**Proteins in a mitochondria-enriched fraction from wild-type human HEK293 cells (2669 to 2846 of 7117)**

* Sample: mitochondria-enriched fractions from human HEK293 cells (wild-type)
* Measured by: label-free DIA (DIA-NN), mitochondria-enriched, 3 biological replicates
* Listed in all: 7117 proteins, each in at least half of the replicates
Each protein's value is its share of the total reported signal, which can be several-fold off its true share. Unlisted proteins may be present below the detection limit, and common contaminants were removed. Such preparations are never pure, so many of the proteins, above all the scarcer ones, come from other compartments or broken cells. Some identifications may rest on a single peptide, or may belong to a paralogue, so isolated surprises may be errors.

2669. SH3GL1, Endophilin-A2 [Q99961] [37 ppm, known location: cytoplasm and early endosome membrane]
2670. TWNK, Twinkle mtDNA helicase [Q96RR1] [36 ppm, known location: mitochondrion]
2671. NEDD4, E3 ubiquitin-protein ligase NEDD4 [P46934] [36 ppm, known location: cytoplasm and nucleus]
2672. ARHGAP1, Rho GTPase-activating protein 1 [Q07960] [36 ppm, known location: cytoplasm]
2673. XPR1, Solute carrier family 53 member 1 [Q9UBH6] [36 ppm, known location: cell membrane]
2674. TMEM67, Meckelin [Q5HYA8] [36 ppm, known location: cell membrane and endoplasmic reticulum]
2675. NOTCH1, Neurogenic locus notch homolog protein 1 [P46531] [36 ppm, known location: cell membrane and late endosome membrane]
2676. C2CD2, C2 domain-containing protein 2 [Q9Y426] [36 ppm, known location: membrane]
2677. MECP2, Methyl-CpG-binding protein 2 [P51608] [36 ppm, known location: nucleus]
2678. JCAD, Junctional cadherin 5-associated protein [Q9P266] [36 ppm, known location: cell junction and adherens junction]
2679. CDK1, Cyclin-dependent kinase 1 [P06493] [36 ppm, known location: nucleus and cytoplasm]
2680. TIMM8A, Mitochondrial import inner membrane translocase subunit Tim8 A [O60220] [36 ppm, known location: mitochondrion]
2681. CEP128, Centrosomal protein of 128 kDa [Q6ZU80] [36 ppm, known location: cytoplasm and cytoskeleton]
2682. USP30, Ubiquitin carboxyl-terminal hydrolase 30 [Q70CQ3] [36 ppm, known location: mitochondrion]
2683. MARK2, Serine/threonine-protein kinase MARK2 [Q7KZI7] [36 ppm, known location: cell membrane and cytoplasm]
2684. TFIP11, Tuftelin-interacting protein 11 [Q9UBB9] [36 ppm, known location: cytoplasm and nucleus]
2685. SLC6A11, Sodium- and chloride-dependent GABA transporter 3 [P48066] [36 ppm, known location: cell membrane]
2686. KIF11, Kinesin-like protein KIF11 [P52732] [36 ppm, known location: cytoplasm and cytoskeleton]
2687. SURF6, Surfeit locus protein 6 [O75683] [36 ppm, known location: nucleus and nucleoplasm]
2688. SUGT1, Protein SGT1 homolog [Q9Y2Z0] [36 ppm, known location: cytoplasm and nucleus]
2689. NASP, Nuclear autoantigenic sperm protein [P49321] [36 ppm, known location: cytoplasm and nucleus]
2690. KANK2, KN motif and ankyrin repeat domain-containing protein 2 [Q63ZY3] [36 ppm, known location: cytoplasm and mitochondrion]
2691. VPS13C, Intermembrane lipid transfer protein VPS13C [Q709C8] [36 ppm, known location: mitochondrion and lipid droplet]
2692. NVL, Nuclear valosin-containing protein-like [O15381] [36 ppm, known location: nucleus and nucleoplasm]
2693. ERO1B, ERO1-like protein beta [Q86YB8] [36 ppm, known location: endoplasmic reticulum]
2694. MIB1, E3 ubiquitin-protein ligase MIB1 [Q86YT6] [36 ppm, known location: cytoplasm and cytoskeleton]
2695. UBE2L3, Ubiquitin-conjugating enzyme E2 L3 [P68036] [36 ppm, known location: nucleus and cytoplasm]
2696. ZDHHC18, Palmitoyltransferase ZDHHC18 [Q9NUE0] [36 ppm, known location: Golgi]
2697. TMEM115, Transmembrane protein 115 [Q12893] [36 ppm, known location: Golgi]
2698. ERCC3, General transcription and DNA repair factor IIH helicase/translocase subunit XPB [P19447] [36 ppm, known location: nucleus]
2699. SF3A2, Splicing factor 3A subunit 2 [Q15428] [36 ppm, known location: nucleus]
2700. METTL9, Protein-L-histidine N-pros-methyltransferase [Q9H1A3] [36 ppm, known location: endoplasmic reticulum and mitochondrion]
2701. CCNB2, G2/mitotic-specific cyclin-B2 [O95067] [36 ppm]
2702. MARS2, Methionine--tRNA ligase, mitochondrial [Q96GW9] [36 ppm, known location: mitochondrion]
2703. NIT2, Omega-amidase NIT2 [Q9NQR4] [36 ppm, known location: cytoplasm]
2704. PREPL, Prolyl endopeptidase-like [Q4J6C6] [36 ppm, known location: cytoplasm and cytosol]
2705. PRMT1, Protein arginine N-methyltransferase 1 [Q99873] [36 ppm, known location: nucleus and nucleoplasm]
2706. PSAT1, Phosphoserine aminotransferase [Q9Y617] [36 ppm]
2707. ATP2C1, Calcium-transporting ATPase type 2C member 1 [P98194] [36 ppm, known location: Golgi]
2708. GNL2, Nucleolar GTP-binding protein 2 [Q13823] [35 ppm, known location: nucleus and nucleolus]
2709. CPSF1, Cleavage and polyadenylation specificity factor subunit 1 [Q10570] [35 ppm, known location: nucleus and nucleoplasm]
2710. CPE, Carboxypeptidase E [P16870] [35 ppm, known location: cytoplasmic vesicle and secretory vesicle]
2711. GALK1, Galactokinase [P51570] [35 ppm]
2712. SPOUT1, 28S rRNA (uridine-N(3))-methyltransferase [Q5T280] [35 ppm, known location: cytoplasm and cytoskeleton]
2713. PTPRS, Receptor-type tyrosine-protein phosphatase S [Q13332] [35 ppm, known location: cell membrane and cell projection]
2714. SPECC1L, Cytospin-A [Q69YQ0] [35 ppm, known location: cytoplasm and cytoskeleton]
2715. FEN1, Flap endonuclease 1 [P39748] [35 ppm, known location: nucleus and nucleolus]
2716. RNPS1, RNA-binding protein with serine-rich domain 1 [Q15287] [35 ppm, known location: nucleus and cytoplasm]
2717. HSPG2, Basement membrane-specific heparan sulfate proteoglycan core protein [P98160] [35 ppm, known location: secreted and extracellular space]
2718. PSMD4, 26S proteasome non-ATPase regulatory subunit 4 [P55036] [35 ppm]
2719. IMPA1, Inositol monophosphatase 1 [P29218] [35 ppm, known location: cytoplasm]
2720. NDUFAF6, NADH dehydrogenase (ubiquinone) complex I, assembly factor 6 [Q330K2] [35 ppm, known location: mitochondrion and cytoplasm]
2721. MAPK3, Mitogen-activated protein kinase 3 [P27361] [35 ppm, known location: cytoplasm and nucleus]
2722. ASAH1, Acid ceramidase [Q13510] [35 ppm, known location: lysosome and secreted]
2723. SLFN11, Schlafen family member 11 [Q7Z7L1] [35 ppm, known location: nucleus and chromosome]
2724. PGAP4, GPI-N-acetylgalactosamine transferase PGAP4 [Q9BRR3] [35 ppm, known location: Golgi]
2725. DLAT, Dihydrolipoyllysine-residue acetyltransferase component of pyruvate dehydrogenase complex, mitochondrial [P10515] [35 ppm, known location: mitochondrion]
2726. UTP4, U3 small nucleolar RNA-associated protein 4 homolog [Q969X6] [35 ppm, known location: nucleus and nucleolus]
2727. CSTB, Cystatin-B [P04080] [35 ppm, known location: cytoplasm and nucleus]
2728. PEX13, Peroxisomal membrane protein PEX13 [Q92968] [35 ppm, known location: peroxisome]
2729. EDEM3, ER degradation-enhancing alpha-mannosidase-like protein 3 [Q9BZQ6] [35 ppm, known location: endoplasmic reticulum]
2730. MRPS10, Small ribosomal subunit protein uS10m [P82664] [35 ppm, known location: mitochondrion]
2731. NEFL, Neurofilament light polypeptide [P07196] [35 ppm, known location: cell projection and axon]
2732. VMA21, Vacuolar ATPase assembly integral membrane protein VMA21 [Q3ZAQ7] [35 ppm, known location: endoplasmic reticulum and cytoplasmic vesicle]
2733. ZNF768, Zinc finger protein 768 [Q9H5H4] [35 ppm, known location: nucleus and chromosome]
2734. TRNT1, CCA tRNA nucleotidyltransferase 1, mitochondrial [Q96Q11] [35 ppm, known location: mitochondrion and cytoplasm]
2735. SLC2A6, Solute carrier family 2, facilitated glucose transporter member 6 [Q9UGQ3] [35 ppm, known location: lysosome]
2736. RNF213, E3 ubiquitin-protein ligase RNF213 [Q63HN8] [35 ppm, known location: cytoplasm and cytosol]
2737. SEMA4G, Semaphorin-4G [Q9NTN9] [35 ppm, known location: cell membrane]
2738. HLCS, Biotin--protein ligase [P50747] [35 ppm, known location: cytoplasm and mitochondrion]
2739. TEFM, Transcription elongation factor, mitochondrial [Q96QE5] [35 ppm, known location: mitochondrion]
2740. RRM2, Ribonucleoside-diphosphate reductase subunit M2 [P31350] [35 ppm, known location: cytoplasm and nucleus]
2741. STARD3, StAR-related lipid transfer protein 3 [Q14849] [35 ppm, known location: late endosome membrane]
2742. PDCD5, Programmed cell death protein 5 [O14737] [35 ppm]
2743. WIZ, Protein Wiz [O95785] [35 ppm, known location: nucleus]
2744. CEP78, Centrosomal protein of 78 kDa [Q5JTW2] [35 ppm, known location: cytoplasm and cytoskeleton]
2745. DAAM1, Disheveled-associated activator of morphogenesis 1 [Q9Y4D1] [35 ppm, known location: cytoplasm and cytoskeleton]
2746. PPFIBP1, Liprin-beta-1 [Q86W92] [35 ppm, known location: cytoplasm and cell cortex]
2747. ACAD10, Acyl-CoA dehydrogenase family member 10 [Q6JQN1] [35 ppm]
2748. ALDH3A1, Aldehyde dehydrogenase, dimeric NADP-preferring [P30838] [35 ppm, known location: cytoplasm]
2749. SNRPB, Small nuclear ribonucleoprotein-associated proteins B and B' [P14678] [35 ppm, known location: cytoplasm and cytosol]
2750. HK2, Hexokinase-2 [P52789] [35 ppm, known location: mitochondrion and cytoplasm]
2751. SLC35A4, SLC35A4 upstream open reading frame protein [L0R6Q1] [35 ppm, known location: mitochondrion]
2752. PQBP1, Polyglutamine-binding protein 1 [O60828] [35 ppm, seen in 2 of 3, known location: nucleus and cytoplasmic granule]
2753. MGRN1, E3 ubiquitin-protein ligase MGRN1 [O60291] [35 ppm, known location: early endosome and cytoplasm]
2754. PCCB, Propionyl-CoA carboxylase beta chain, mitochondrial [P05166] [35 ppm, known location: mitochondrion]
2755. CASP6, Caspase-6 [P55212] [35 ppm, known location: cytoplasm and nucleus]
2756. THOC5, THO complex subunit 5 [Q13769] [35 ppm, known location: nucleus and cytoplasm]
2757. RPUSD3, Mitochondrial mRNA pseudouridine synthase RPUSD3 [Q6P087] [35 ppm, known location: mitochondrion]
2758. TXNRD2, Thioredoxin reductase 2, mitochondrial [Q9NNW7] [34 ppm, known location: mitochondrion]
2759. VPS37C, Vacuolar protein sorting-associated protein 37C [A5D8V6] [34 ppm, known location: late endosome membrane]
2760. COQ4, Ubiquinone biosynthesis protein COQ4 homolog, mitochondrial [Q9Y3A0] [34 ppm, known location: mitochondrion]
2761. EHD1, EH domain-containing protein 1 [Q9H4M9] [34 ppm, known location: recycling endosome membrane and early endosome membrane]
2762. EPS8, Epidermal growth factor receptor kinase substrate 8 [Q12929] [34 ppm, known location: cytoplasm and cell cortex]
2763. CERS1, Ceramide synthase 1 [P27544] [34 ppm, known location: endoplasmic reticulum]
2764. POLD1, DNA polymerase delta catalytic subunit [P28340] [34 ppm, known location: nucleus]
2765. ABCA3, Phospholipid-transporting ATPase ABCA3 [Q99758] [34 ppm, known location: endosome and multivesicular body membrane]
2766. PIGO, GPI ethanolamine phosphate transferase 3, catalytic subunit [Q8TEQ8] [34 ppm, known location: endoplasmic reticulum]
2767. ARID2, AT-rich interactive domain-containing protein 2 [Q68CP9] [34 ppm, known location: nucleus]
2768. CENPB, Major centromere autoantigen B [P07199] [34 ppm, known location: nucleus and chromosome]
2769. PITPNM1, Membrane-associated phosphatidylinositol transfer protein 1 [O00562] [34 ppm, known location: cytoplasm and Golgi]
2770. CCDC137, Coiled-coil domain-containing protein 137 [Q6PK04] [34 ppm, known location: chromosome]
2771. EEPD1, Endonuclease/exonuclease/phosphatase family domain-containing protein 1 [Q7L9B9] [34 ppm]
2772. HPRT1, Hypoxanthine-guanine phosphoribosyltransferase [P00492] [34 ppm, known location: cytoplasm]
2773. ARFIP1, Arfaptin-1 [P53367] [34 ppm, known location: Golgi]
2774. MINPP1, Multiple inositol polyphosphate phosphatase 1 [Q9UNW1] [34 ppm, known location: endoplasmic reticulum and secreted]
2775. CUL4B, Cullin-4B [Q13620] [34 ppm, known location: cytoplasm and nucleus]
2776. ARHGEF2, Rho guanine nucleotide exchange factor 2 [Q92974] [34 ppm, known location: cytoplasm and cytoskeleton]
2777. NDST1, Bifunctional heparan sulfate N-deacetylase/N-sulfotransferase 1 [P52848] [34 ppm, known location: Golgi]
2778. RIF1, Telomere-associated protein RIF1 [Q5UIP0] [34 ppm, known location: nucleus and chromosome]
2779. PCMT1, Protein-L-isoaspartate(D-aspartate) O-methyltransferase [P22061] [34 ppm, known location: cytoplasm and cytosol]
2780. ASH2L, Set1/Ash2 histone methyltransferase complex subunit ASH2 [Q9UBL3] [34 ppm, known location: nucleus]
2781. ERBB2, Receptor tyrosine-protein kinase erbB-2 [P04626] [34 ppm, known location: cell membrane and cell projection]
2782. ENAH, Protein enabled homolog [Q8N8S7] [34 ppm, known location: cytoplasm and cytoskeleton]
2783. GRB2, Growth factor receptor-bound protein 2 [P62993] [34 ppm, known location: nucleus and cytoplasm]
2784. VRK3, Serine/threonine-protein kinase VRK3 [Q8IV63] [34 ppm, known location: nucleus and cytoplasm]
2785. TAMM41, Phosphatidate cytidylyltransferase, mitochondrial [Q96BW9] [34 ppm, known location: mitochondrion]
2786. CUL1, Cullin-1 [Q13616] [34 ppm]
2787. TTC13, Tetratricopeptide repeat protein 13 [Q8NBP0] [34 ppm]
2788. C2orf72, Uncharacterized protein C2orf72 [A6NCS6] [34 ppm]
2789. BLTP2, Bridge-like lipid transfer protein family member 2 [Q14667] [34 ppm, known location: cell membrane and endoplasmic reticulum]
2790. TMOD1, Tropomodulin-1 [P28289] [34 ppm, known location: cytoplasm and cytoskeleton]
2791. HMGB1, High mobility group protein B1 [P09429] [34 ppm, known location: nucleus and chromosome]
2792. SH3GLB1, Endophilin-B1 [Q9Y371] [34 ppm, known location: cytoplasm and Golgi]
2793. XYLT2, Xylosyltransferase 2 [Q9H1B5] [34 ppm, known location: Golgi and secreted]
2794. PRIM1, DNA primase small subunit [P49642] [34 ppm]
2795. ACSS3, Acyl-CoA synthetase short-chain family member 3, mitochondrial [Q9H6R3] [34 ppm, known location: mitochondrion]
2796. CRYGC, Gamma-crystallin C [P07315] [34 ppm]
2797. LIN7A, Protein lin-7 homolog A [O14910] [34 ppm, known location: cell membrane and basolateral cell membrane]
2798. RRP1, Ribosomal RNA processing protein 1 homolog A [P56182] [34 ppm, known location: nucleus and nucleolus]
2799. WDR33, pre-mRNA 3' end processing protein WDR33 [Q9C0J8] [34 ppm, known location: nucleus]
2800. VPS33A, Vacuolar protein sorting-associated protein 33A [Q96AX1] [34 ppm, known location: cytoplasmic vesicle and late endosome membrane]
2801. SNX4, Sorting nexin-4 [O95219] [34 ppm, known location: early endosome membrane]
2802. PWP1, Periodic tryptophan protein 1 homolog [Q13610] [34 ppm, known location: nucleus and nucleolus]
2803. KDM2B, Lysine-specific demethylase 2B [Q8NHM5] [34 ppm, known location: nucleus and nucleolus]
2804. GCA, Grancalcin [P28676] [33 ppm, known location: cytoplasm and cytoplasmic granule membrane]
2805. C1GALT1C1, C1GALT1-specific chaperone 1 [Q96EU7] [33 ppm, known location: membrane]
2806. CYP7B1, Cytochrome P450 7B1 [O75881] [33 ppm, known location: endoplasmic reticulum and microsome membrane]
2807. MEAF6, Chromatin modification-related protein MEAF6 [Q9HAF1] [33 ppm, known location: nucleus and nucleolus]
2808. RBM12, RNA-binding protein 12 [Q9NTZ6] [33 ppm, known location: nucleus]
2809. BLVRA, Biliverdin reductase A [P53004] [33 ppm, known location: cytoplasm and cytosol]
2810. POGLUT3, Protein O-glucosyltransferase 3 [Q7Z4H8] [33 ppm, known location: endoplasmic reticulum]
2811. SPART, Spartin [Q8N0X7] [33 ppm, known location: cytoplasm and midbody]
2812. SLC4A2, Anion exchange protein 2 [P04920] [33 ppm, known location: apical cell membrane and basolateral cell membrane]
2813. EXOSC10, Exosome complex component 10 [Q01780] [33 ppm, known location: cytoplasm and nucleus]
2814. TMEM120B, Transmembrane protein 120B [A0PK00] [33 ppm, known location: nucleus]
2815. CPSF3, Cleavage and polyadenylation specificity factor subunit 3 [Q9UKF6] [33 ppm, known location: nucleus]
2816. GPS1, COP9 signalosome complex subunit 1 [Q13098] [33 ppm, known location: cytoplasm and nucleus]
2817. MANEAL, Glycoprotein endo-alpha-1,2-mannosidase-like protein [Q5VSG8] [33 ppm, known location: Golgi]
2818. ABCB8, Mitochondrial potassium channel ATP-binding subunit [Q9NUT2] [33 ppm, known location: mitochondrion]
2819. TMEM68, DGAT1/2-independent enzyme synthesizing storage lipids [Q96MH6] [33 ppm, known location: endoplasmic reticulum]
2820. CCNY, Cyclin-Y [Q8ND76] [33 ppm, known location: cell membrane and nucleus]
2821. D2HGDH, D-2-hydroxyglutarate dehydrogenase, mitochondrial [Q8N465] [33 ppm, known location: mitochondrion]
2822. VANGL2, Vang-like protein 2 [Q9ULK5] [33 ppm, known location: cell membrane]
2823. TOP3B, DNA topoisomerase 3-beta-1 [O95985] [33 ppm]
2824. COX18, Cytochrome c oxidase assembly protein COX18, mitochondrial [Q8N8Q8] [33 ppm, known location: mitochondrion]
2825. TPX2, Targeting protein for Xklp2 [Q9ULW0] [33 ppm, known location: nucleus and cytoplasm]
2826. ITM2B, Integral membrane protein 2B [Q9Y287] [33 ppm, known location: Golgi and cell membrane]
2827. PNP, Purine nucleoside phosphorylase [P00491] [33 ppm, known location: cytoplasm]
2828. SLC4A7, Sodium bicarbonate cotransporter 3 [Q9Y6M7] [33 ppm, known location: basolateral cell membrane and apical cell membrane]
2829. WNK1, Serine/threonine-protein kinase WNK1 [Q9H4A3] [33 ppm, known location: cytoplasm and nucleus]
2830. STOML1, Stomatin-like protein 1 [Q9UBI4] [33 ppm, known location: membrane and late endosome membrane]
2831. CTNNAL1, Alpha-catulin [Q9UBT7] [33 ppm, known location: cytoplasm and cytoskeleton]
2832. MAZ, Myc-associated zinc finger protein [P56270] [33 ppm, known location: nucleus]
2833. LSM14A, Protein LSM14 homolog A [Q8ND56] [33 ppm, known location: cytoplasm and p-body]
2834. SLC6A15, Sodium-dependent neutral amino acid transporter B(0)AT2 [Q9H2J7] [33 ppm, known location: membrane]
2835. NUP37, Nucleoporin Nup37 [Q8NFH4] [33 ppm, known location: chromosome and centromere]
2836. CDC40, Pre-mRNA-processing factor 17 [O60508] [33 ppm, known location: nucleus]
2837. SPARC, SPARC [P09486] [33 ppm, known location: secreted and extracellular space]
2838. PURA, Transcriptional activator protein Pur-alpha [Q00577] [33 ppm, known location: nucleus]
2839. ZNF512B, Zinc finger protein 512B [Q96KM6] [33 ppm, known location: nucleus]
2840. PSMB1, Proteasome subunit beta type-1 [P20618] [33 ppm, known location: cytoplasm and nucleus]
2841. GAK, Cyclin-G-associated kinase [O14976] [33 ppm, known location: cytoplasm and perinuclear region]
2842. PAK2, Serine/threonine-protein kinase PAK 2 [Q13177] [33 ppm, known location: cytoplasm and nucleus]
2843. FAM114A2, Protein FAM114A2 [Q9NRY5] [33 ppm]
2844. PICALM, Phosphatidylinositol-binding clathrin assembly protein [Q13492] [33 ppm, known location: cell membrane and membrane]
2845. SPEN, Msx2-interacting protein [Q96T58] [33 ppm, known location: nucleus]
2846. BRI3, Membrane protein BRI3 [O95415] [33 ppm, known location: lysosome and cytoplasm]